Title: Protein content of activated mouse CD4+ T cells from wild-type and Ptpn22 C129S mice (rows 1–271 of 7070)

CD4+ T cells were sorted from wild-type mice and from knock-in mice carrying a cysteine-to-serine change at position 129 of PTPN22. The cells were stimulated for 5 hours with anti-CD3 plus anti-CD28, some after a day of buthionine sulphoximine (BSO), which blocks glutathione synthesis. PTPN22 is a tyrosine phosphatase that dampens T cell receptor signaling by dephosphorylating kinases such as Lck, Fyn and ZAP-70. Cysteine 129 normally forms a disulfide with the catalytic cysteine 227, and losing it makes the enzyme easier to inactivate by oxidation.

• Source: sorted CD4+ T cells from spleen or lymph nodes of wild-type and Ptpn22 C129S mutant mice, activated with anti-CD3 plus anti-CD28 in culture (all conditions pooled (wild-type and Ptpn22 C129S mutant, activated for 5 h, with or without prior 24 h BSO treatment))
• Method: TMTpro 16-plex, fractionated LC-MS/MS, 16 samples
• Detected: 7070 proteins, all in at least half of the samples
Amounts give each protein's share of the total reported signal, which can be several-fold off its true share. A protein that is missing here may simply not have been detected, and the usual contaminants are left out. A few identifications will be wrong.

Histone H3.2 (H3c2) [P84228]: 3.3%; Histone H2AX (H2ax) [P27661]: 2%; Histone H4 (H4c1) [P62806]: 1.6%; Histone H2B type 1-F/J/L (H2bc7/H2bc12) [P10853]: 1.5%; Myosin-9 (Myh9) [Q8VDD5]: 1.2%; Actin, cytoplasmic 1 (Actb) [P60710]: 1.2%; Histone H1.3 (H1-3) [P43277]: 0.77%; ADP/ATP translocase 2 (Slc25a5) [P51881]: 0.68%; Filamin-A (Flna) [Q8BTM8]: 0.61%; ATP synthase F(1) complex subunit alpha, mitochondrial (Atp5f1a) [Q03265]: 0.45%; Elongation factor 1-alpha 1 (Eef1a1) [P10126]: 0.44%; Heterogeneous nuclear ribonucleoprotein M (Hnrnpm) [Q9D0E1]: 0.43%; Moesin (Msn) [P26041]: 0.43%; Glyceraldehyde-3-phosphate dehydrogenase (Gapdh) [P16858]: 0.41%; Lamin-B1 (Lmnb1) [P14733]: 0.41%; Talin-1 (Tln1) [P26039]: 0.39%; Coronin-1A (Coro1a) [O89053]: 0.37%; Heat shock cognate 71 kDa protein (Hspa8) [P63017]: 0.32%.
Adenylyl cyclase-associated protein 1 (Cap1) [P40124]: 0.32%; Cofilin-1 (Cfl1) [P18760]: 0.31%; Nucleolin (Ncl) [P09405]: 0.31%; Vimentin (Vim) [P20152]: 0.31%; Heterogeneous nuclear ribonucleoprotein A3 (Gm6793) [B2RXM2]: 0.28%; Cysteine-rich protein 1 (Crip1) [P63254]: 0.27%; Small ribosomal subunit protein eS6 (Rps6) [P62754]: 0.27%; Profilin-1 (Pfn1) [P62962]: 0.25%; Stress-70 protein, mitochondrial (Hspa9) [P38647]: 0.24%; Non-POU domain-containing octamer-binding protein (Nono) [Q99K48]: 0.24%; Plectin (Plec) [Q9QXS1]: 0.23%; Elongation factor 2 (Eef2) [P58252]: 0.23%; LIM and SH3 domain protein 1 (Lasp1) [Q61792]: 0.23%; Nucleoprotein TPR (Tpr) [F6ZDS4]: 0.23%; Endoplasmin (Hsp90b1) [P08113]: 0.22%; Delta(14)-sterol reductase LBR (Lbr) [Q3U9G9]: 0.22%; Protein disulfide-isomerase A3 (Pdia3) [P27773]: 0.22%; Heat shock protein HSP 90-beta (Hsp90ab1) [P11499]: 0.22%.
Nuclear mitotic apparatus protein 1 (Numa1) [E9Q7G0]: 0.22%; Receptor-type tyrosine-protein phosphatase C (Ptprc) [P06800]: 0.21%; Cytoplasmic dynein 1 heavy chain 1 (Dync1h1) [Q9JHU4]: 0.21%; Spectrin alpha chain, non-erythrocytic 1 (Sptan1) [P16546]: 0.2%; Ezrin (Ezr) [P26040]: 0.2%; Heterochromatin protein 1-binding protein 3 (Hp1bp3) [Q3TEA8]: 0.2%; Small ribosomal subunit protein eS7 (Rps7) [P62082]: 0.2%; Transaldolase (Taldo1) [Q93092]: 0.2%; E3 SUMO-protein ligase RanBP2 (Ranbp2) [Q9ERU9]: 0.2%; Peptidyl-prolyl cis-trans isomerase A (Ppia) [P17742]: 0.19%; Small ribosomal subunit protein eS1 (Rps3a) [P97351]: 0.19%; U5 small nuclear ribonucleoprotein 200 kDa helicase (Snrnp200) [Q6P4T2]: 0.19%; Treacle protein (Tcof1) [O08784]: 0.18%; Transketolase (Tkt) [P40142]: 0.18%; Transcription intermediary factor 1-beta (Trim28) [Q62318]: 0.17%; 60 kDa heat shock protein, mitochondrial (Hspd1) [P63038]: 0.17%; Fructose-bisphosphate aldolase A (Aldoa) [P05064]: 0.17%; Serine/arginine-rich splicing factor 4 (Srsf4) [Q8VE97]: 0.17%.
Heterogeneous nuclear ribonucleoprotein U (Hnrnpu) [Q8VEK3]: 0.17%; Lupus La protein homolog (Ssb) [P32067]: 0.17%; Annexin A6 (Anxa6) [P14824]: 0.16%; T-complex protein 1 subunit gamma (Cct3) [P80318]: 0.16%; GTPase IMAP family member 4 (Gimap4) [Q99JY3]: 0.16%; Splicing factor, proline- and glutamine-rich (Sfpq) [Q8VIJ6]: 0.16%; Histone H1.5 (H1-5) [P43276]: 0.16%; Nucleophosmin (Npm1) [Q61937]: 0.16%; Calreticulin (Calr) [P14211]: 0.16%; Plastin-2 (Lcp1) [Q61233]: 0.15%; Small ribosomal subunit protein uS8 (Rps15a) [P62245]: 0.15%; Probable ATP-dependent RNA helicase DDX5 (Ddx5) [Q61656]: 0.15%; Actin-related protein 2/3 complex subunit 1B (Arpc1b) [Q9WV32]: 0.15%; Polypyrimidine tract-binding protein 1 (Ptbp1) [P17225]: 0.15%; Thyroid hormone receptor-associated protein 3 (Thrap3) [Q569Z6]: 0.15%; Rho GTPase-activating protein 45 (Arhgap45) [Q3TBD2]: 0.15%; Heat shock 70 kDa protein 4 (Hspa4) [Q61316]: 0.15%; DNA topoisomerase 2-beta (Top2b) [Q64511]: 0.15%.
Spectrin beta chain, non-erythrocytic 1 (Sptbn1) [Q62261]: 0.14%; Bone marrow proteoglycan (Prg2) [Q61878]: 0.14%; Heterogeneous nuclear ribonucleoprotein L (Hnrnpl) [Q8R081]: 0.14%; Rho GDP-dissociation inhibitor 1 (Arhgdia) [Q99PT1]: 0.14%; Formin-like protein 1 (Fmnl1) [Q9JL26]: 0.14%; Heterogeneous nuclear ribonucleoproteins A2/B1 (Hnrnpa2b1) [O88569]: 0.14%; Aconitate hydratase, mitochondrial (Aco2) [Q99KI0]: 0.14%; Alpha-actinin-1 (Actn1) [Q7TPR4]: 0.14%; SWI/SNF complex subunit SMARCC2 (Smarcc2) [Q6PDG5]: 0.14%; Heterogeneous nuclear ribonucleoprotein D0 (Hnrnpd) [Q60668]: 0.14%; Protein disulfide-isomerase (P4hb) [P09103]: 0.14%; Endoplasmic reticulum chaperone BiP (Hspa5) [P20029]: 0.14%; Structural maintenance of chromosomes protein 1A (Smc1a) [Q9CU62]: 0.14%; Ubiquitin-like modifier-activating enzyme 1 (Uba1) [Q02053]: 0.13%; Nucleolar transcription factor 1 (Ubtf) [P25976]: 0.13%; Tubulin beta-4B chain (Tubb4b) [P68372]: 0.13%; Pre-mRNA-processing-splicing factor 8 (Prpf8) [Q99PV0]: 0.13%; Transitional endoplasmic reticulum ATPase (Vcp) [Q01853]: 0.13%.
Malate dehydrogenase, cytoplasmic (Mdh1) [P14152]: 0.13%; Metaxin-2 (Mtx2) [O88441]: 0.13%; Large ribosomal subunit protein eL31 (Rpl31) [P62900]: 0.13%; Dolichyl-diphosphooligosaccharide--protein glycosyltransferase subunit 1 (Rpn1) [Q91YQ5]: 0.13%; SAP domain-containing ribonucleoprotein (Sarnp) [Q9D1J3]: 0.13%; Integrin beta-2 (Itgb2) [P11835]: 0.13%; Heterogeneous nuclear ribonucleoprotein K (Hnrnpk) [P61979]: 0.13%; Tyrosine-protein phosphatase non-receptor type 6 (Ptpn6) [P29351]: 0.12%; Glucose-6-phosphate isomerase (Gpi) [P06745]: 0.12%; Parkinson disease protein 7 homolog (Park7) [Q99LX0]: 0.12%; Structural maintenance of chromosomes flexible hinge domain-containing protein 1 (Smchd1) [Q6P5D8]: 0.12%; Dedicator of cytokinesis protein 2 (Dock2) [Q8C3J5]: 0.12%; T-complex protein 1 subunit theta (Cct8) [P42932]: 0.12%; Proteasome activator complex subunit 1 (Psme1) [P97371]: 0.12%; Clathrin heavy chain 1 (Cltc) [Q68FD5]: 0.12%; Tubulin alpha-1B chain (Tuba1b) [P05213]: 0.12%; Stress-induced-phosphoprotein 1 (Stip1) [Q60864]: 0.12%; Serrate RNA effector molecule homolog (Srrt) [Q99MR6]: 0.12%.
Large ribosomal subunit protein uL3 (Rpl3) [P27659]: 0.12%; Large ribosomal subunit protein eL33 (Rpl35a) [O55142]: 0.12%; ATP-dependent RNA helicase DDX3X (Ddx3x/D1Pas1) [Q62167]: 0.11%; Core histone macro-H2A.1 (Macroh2a1) [Q9QZQ8]: 0.11%; Chromodomain-helicase-DNA-binding protein 4 (Chd4) [Q6PDQ2]: 0.11%; Tropomyosin 3, related sequence 7 (Tpm3-rs7) [D3Z2H9]: 0.11%; Pyruvate kinase PKM (Pkm) [P52480]: 0.11%; Sister chromatid cohesion protein PDS5 homolog A (Pds5a) [Q6A026]: 0.11%; ATP-dependent RNA helicase A (Dhx9) [O70133]: 0.11%; Large ribosomal subunit protein uL18 (Rpl5) [P47962]: 0.11%; Sodium/potassium-transporting ATPase subunit alpha-1 (Atp1a1) [Q8VDN2]: 0.11%; Heterogeneous nuclear ribonucleoproteins C1/C2 (Hnrnpc) [Q9Z204]: 0.11%; DnaJ homolog subfamily C member 8 (Dnajc8) [Q6NZB0]: 0.11%; Eukaryotic translation initiation factor 3 subunit A (Eif3a) [P23116]: 0.11%; Large ribosomal subunit protein uL24 (Rpl26) [P61255]: 0.11%; Splicing factor 3B subunit 1 (Sf3b1) [Q99NB9]: 0.11%; Proteasome subunit alpha type-3 (Psma3) [O70435]: 0.11%; Glutathione S-transferase P 1 (Gstp1/Gstp2) [P19157]: 0.11%.
Protein RCC2 (Rcc2) [Q8BK67]: 0.11%; Trifunctional enzyme subunit alpha, mitochondrial (Hadha) [Q8BMS1]: 0.11%; Probable ATP-dependent RNA helicase DDX46 (Ddx46) [Q569Z5]: 0.11%; PC4 and SFRS1-interacting protein (Psip1) [Q99JF8]: 0.11%; Myb-binding protein 1A (Mybbp1a) [Q7TPV4]: 0.1%; Heterogeneous nuclear ribonucleoprotein U-like protein 2 (Hnrnpul2) [Q00PI9]: 0.1%; Small ribosomal subunit protein eS4 (Rps4x) [P62702]: 0.1%; Superoxide dismutase [Cu-Zn] (Sod1) [P08228]: 0.1%; Small ribosomal subunit protein uS12 (Rps23) [P62267]: 0.1%; Histone deacetylase 1 (Hdac1) [O09106]: 0.1%; Matrin-3 (Matr3) [Q8K310]: 0.1%; Septin-7 (Septin7) [O55131]: 0.1%; Transcription factor BTF3 (Btf3) [Q64152]: 0.1%; Hexokinase-1 (Hk1) [P17710]: 0.1%; Prohibitin-2 (Phb2) [O35129]: 0.1%; Alpha-enolase (Eno1) [P17182]: 0.1%; Bifunctional glutamate/proline--tRNA ligase (Eprs1) [Q8CGC7]: 0.1%; Ubiquitin-ribosomal protein eS31 fusion protein (Rps27a/Ubb/Ubc) [P62983]: 0.099%.
Small ribosomal subunit protein uS5 (Rps2) [P25444]: 0.099%; Solute carrier family 25 member 3 (Slc25a3) [Q8VEM8]: 0.099%; Serine/arginine-rich splicing factor 1 (Srsf1) [Q6PDM2]: 0.098%; Tyrosine-protein kinase BAZ1B (Baz1b) [Q9Z277]: 0.098%; Succinate--CoA ligase [ADP-forming] subunit beta, mitochondrial (Sucla2) [Q9Z2I9]: 0.097%; Serine/threonine-protein kinase VRK1 (Vrk1) [Q80X41]: 0.097%; Nucleoside diphosphate kinase B (Nme2) [Q01768]: 0.096%; CCHC-type zinc finger nucleic acid binding protein (Cnbp) [P53996]: 0.096%; Phosphoglycerate kinase 1 (Pgk1) [P09411]: 0.096%; Splicing factor 3B subunit 2 (Sf3b2) [Q3UJB0]: 0.096%; SUN domain-containing protein 2 (Sun2) [Q8BJS4]: 0.095%; Serine/arginine repetitive matrix protein 2 (Srrm2) [Q8BTI8]: 0.094%; Large ribosomal subunit protein uL23 (Rpl23a) [P62751]: 0.093%; Structural maintenance of chromosomes protein 3 (Smc3) [Q9CW03]: 0.093%; Serine/threonine-protein kinase 10 (Stk10) [O55098]: 0.093%; Deoxynucleoside triphosphate triphosphohydrolase SAMHD1 (Samhd1) [Q60710]: 0.092%; Histone H2B type 3-B (H2bc26/H2bu2/H2bc21) [Q8CGP0]: 0.091%; Polyadenylate-binding protein 1 (Pabpc1) [P29341]: 0.091%.
B-cell receptor-associated protein 31 (Bcap31) [Q61335]: 0.091%; MICOS complex subunit Mic60 (Immt) [Q8CAQ8]: 0.091%; Bifunctional purine biosynthesis protein ATIC (Atic) [Q9CWJ9]: 0.09%; KH domain-containing, RNA-binding, signal transduction-associated protein 1 (Khdrbs1) [Q60749]: 0.089%; Septin-1 (Septin1) [P42209]: 0.088%; Large ribosomal subunit protein eL29 (Rpl29) [P47915]: 0.088%; Protein PML (Pml) [Q60953]: 0.088%; Small ribosomal subunit protein uS4 (Rps9) [Q6ZWN5]: 0.088%; Nucleolar RNA helicase 2 (Ddx21) [Q9JIK5]: 0.087%; Calnexin (Canx) [P35564]: 0.087%; Tyrosine-protein kinase CSK (Csk) [P41241]: 0.087%; DNA topoisomerase 1 (Top1) [Q04750]: 0.087%; Leucine-rich PPR motif-containing protein, mitochondrial (Lrpprc) [Q6PB66]: 0.087%; Poly(rC)-binding protein 1 (Pcbp1) [P60335]: 0.087%; Electron transfer flavoprotein subunit beta (Etfb) [Q9DCW4]: 0.086%; Peptidyl-prolyl cis-trans isomerase B (Ppib) [P24369]: 0.086%; Large ribosomal subunit protein uL5 (Rpl11) [Q9CXW4]: 0.086%; Nuclear pore complex protein Nup153 (Nup153) [E9Q3G8]: 0.085%.
DNA-directed RNA polymerase II subunit RPB1 (Polr2a) [P08775]: 0.085%; N-acetylneuraminate-9-phosphate synthase (Nans) [Q99J77]: 0.085%; Metastasis-associated protein MTA2 (Mta2) [Q9R190]: 0.084%; Large ribosomal subunit protein eL28 (Rpl28) [P41105]: 0.084%; Putative RNA-binding protein Luc7-like 2 (Luc7l2) [Q7TNC4]: 0.084%; Ras GTPase-activating-like protein IQGAP1 (Iqgap1) [Q9JKF1]: 0.084%; Heterogeneous nuclear ribonucleoprotein A0 (Hnrnpa0) [Q9CX86]: 0.084%; Aspartate aminotransferase, mitochondrial (Got2) [P05202]: 0.083%; Cytochrome b-c1 complex subunit 2, mitochondrial (Uqcrc2) [Q9DB77]: 0.083%; TAR DNA-binding protein 43 (Tardbp) [Q921F2]: 0.083%; Large ribosomal subunit protein eL20 (Rpl18a) [P62717]: 0.082%; Programmed cell death 6-interacting protein (Pdcd6ip) [Q9WU78]: 0.082%; Leukotriene A-4 hydrolase (Lta4h) [P24527]: 0.082%; Hypoxia up-regulated protein 1 (Hyou1) [Q9JKR6]: 0.081%; Protein SET (Set) [Q9EQU5]: 0.081%; Large ribosomal subunit protein eL13 (Rpl13) [P47963]: 0.08%; AHNAK nucleoprotein (Ahnak) [E9Q616]: 0.08%; High mobility group protein B1 (Hmgb1) [P63158]: 0.08%.
Extended synaptotagmin-1 (Esyt1) [Q3U7R1]: 0.079%; Large ribosomal subunit protein uL4 (Rpl4) [Q9D8E6]: 0.079%; Nuclear pore complex protein Nup93 (Nup93) [Q8BJ71]: 0.079%; UDP-glucose:glycoprotein glucosyltransferase 1 (Uggt1) [Q6P5E4]: 0.079%; Small ribosomal subunit protein uS9 (Rps16) [P14131]: 0.079%; C-1-tetrahydrofolate synthase, cytoplasmic (Mthfd1) [Q922D8]: 0.078%; Adenosylhomocysteinase (Ahcy) [P50247]: 0.078%; Heat shock protein HSP 90-alpha (Hsp90aa1) [P07901]: 0.078%; Acidic leucine-rich nuclear phosphoprotein 32 family member A (Anp32a) [O35381]: 0.078%; Glycerol-3-phosphate dehydrogenase, mitochondrial (Gpd2) [Q64521]: 0.078%; Small ribosomal subunit protein eS10 (Rps10) [P63325]: 0.078%; Rho guanine nucleotide exchange factor 1 (Arhgef1) [Q61210]: 0.077%; Actin-related protein 3 (Actr3) [Q99JY9]: 0.077%; Small ribosomal subunit protein eS24 (Rps24) [P62849]: 0.077%; Lamin-B2 (Lmnb2) [P21619]: 0.077%; Heterogeneous nuclear ribonucleoprotein F (Hnrnpf) [Q9Z2X1]: 0.076%; Cytochrome b-c1 complex subunit 7 (Uqcrb) [Q9D855]: 0.076%; Transgelin-2 (Tagln2) [Q9WVA4]: 0.076%.
Eukaryotic translation initiation factor 2 subunit 2 (Eif2s2) [Q99L45]: 0.075%; Ras-related C3 botulinum toxin substrate 2 (Rac2) [Q05144]: 0.075%; Serine/arginine-rich splicing factor 7 (Srsf7) [Q8BL97]: 0.075%; RNA binding motif protein, X-linked-like-1 (Rbmxl1) [Q91VM5]: 0.075%; ATP-dependent RNA helicase DHX15 (Dhx15) [O35286]: 0.075%; Protein disulfide-isomerase A6 (Pdia6) [Q922R8]: 0.075%; Sarcoplasmic/endoplasmic reticulum calcium ATPase 3 (Atp2a3) [Q64518]: 0.075%; ATP synthase peripheral stalk subunit b, mitochondrial (Atp5pb) [Q9CQQ7]: 0.074%; RNA-binding protein 3 (Rbm3) [O89086]: 0.074%; Unconventional myosin-Ig (Myo1g) [Q5SUA5]: 0.074%; High mobility group protein B2 (Hmgb2) [P30681]: 0.073%; Protein disulfide-isomerase A4 (Pdia4) [P08003]: 0.073%; CYFIP-related Rac1 interactor B (Cyrib) [Q921M7]: 0.073%; Exportin-1 (Xpo1) [Q6P5F9]: 0.073%; Large ribosomal subunit protein eL15 (Rpl15) [Q9CZM2]: 0.073%; Dedicator of cytokinesis protein 8 (Dock8) [Q8C147]: 0.073%; Prelamin-A/C (Lmna) [P48678]: 0.073%; Cullin-associated NEDD8-dissociated protein 1 (Cand1) [Q6ZQ38]: 0.073%.
RuvB-like 2 (Ruvbl2) [Q9WTM5]: 0.072%; Aldo-keto reductase family 1 member B1 (Akr1b1) [P45376]: 0.072%; Probable ATP-dependent RNA helicase DDX23 (Ddx23) [D3Z0M9]: 0.071%; Serine hydroxymethyltransferase, mitochondrial (Shmt2) [Q9CZN7]: 0.071%; L-lactate dehydrogenase A chain (Ldha) [P06151]: 0.071%; Peroxiredoxin-2 (Prdx2) [Q61171]: 0.071%; Eukaryotic initiation factor 4A-I (Eif4a1) [P60843]: 0.071%; Cytoplasmic FMR1-interacting protein 2 (Cyfip2) [Q5SQX6]: 0.071%; 3-ketoacyl-CoA thiolase, mitochondrial (Acaa2) [Q8BWT1]: 0.071%; Heterogeneous nuclear ribonucleoprotein Q (Hnrnpr) [Q8VHM5]: 0.071%; Poly [ADP-ribose] polymerase 1 (Parp1) [P11103]: 0.071%; Vesicle-associated membrane protein-associated protein A (Vapa) [Q9WV55]: 0.071%; Guanylate-binding protein 9 (Gbp9) [Q8BTS3]: 0.071%; Glutamate dehydrogenase 1, mitochondrial (Glud1) [P26443]: 0.071%; ATP synthase peripheral stalk subunit d, mitochondrial (Atp5pd) [Q9DCX2]: 0.071%; Sp110 nuclear body protein (Sp110) [Q8BVK9]: 0.07%; Pre-mRNA-processing factor 19 (Prpf19) [Q99KP6]: 0.07%; Acetyl-CoA acetyltransferase, mitochondrial (Acat1) [Q8QZT1]: 0.07%.
Microtubule-actin cross-linking factor 1, isoforms 1/2/3/4 (Macf1) [Q9QXZ0]: 0.07%; T-cell surface glycoprotein CD5 (Cd5) [P13379]: 0.07%; Actin, alpha skeletal muscle (Acta1) [P68134]: 0.07%; DNA damage-binding protein 1 (Ddb1) [Q3U1J4]: 0.07%; SERPINE1 mRNA-binding protein 1 (Serbp1) [Q9CY58]: 0.07%; GTP-binding protein 4 (Gtpbp4) [Q99ME9]: 0.069%; Myosin, light chain 12A, regulatory, non-sarcomeric (Myl12a) [Q6ZWQ9]: 0.069%; Aspartate--tRNA ligase, cytoplasmic (Dars1) [Q922B2]: 0.069%; Eukaryotic translation initiation factor 3 subunit C (Eif3c) [Q8R1B4]: 0.068%; Neutral alpha-glucosidase AB (Ganab) [Q8BHN3]: 0.068%; Splicing factor 3B subunit 3 (Sf3b3) [Q921M3]: 0.068%; Spliceosome RNA helicase Ddx39b (Ddx39b) [Q9Z1N5]: 0.068%; Proliferation-associated protein 2G4 (Pa2g4) [P50580]: 0.068%; NADH-ubiquinone oxidoreductase 75 kDa subunit, mitochondrial (Ndufs1) [Q91VD9]: 0.067%; ELAV-like protein 1 (Elavl1) [P70372]: 0.066%; U1 small nuclear ribonucleoprotein 70 kDa (Snrnp70) [Q62376]: 0.066%; Exportin-2 (Cse1l) [Q9ERK4]: 0.066%; FACT complex subunit SPT16 (Supt16h) [Q920B9]: 0.066%.
Cytochrome b-c1 complex subunit 1, mitochondrial (Uqcrc1) [Q9CZ13]: 0.065%.

Histones sit at the top of the list, followed by cytoskeletal proteins typical of motile lymphocytes such as non-muscle myosin-9, actin, moesin, talin, filamin and coronin-1A. The leukocyte phosphatase CD45 (Ptprc) ranks among the most abundant proteins. Because all genotypes and treatments are pooled, the list describes the shared proteome of stimulated CD4+ T cells rather than any one condition.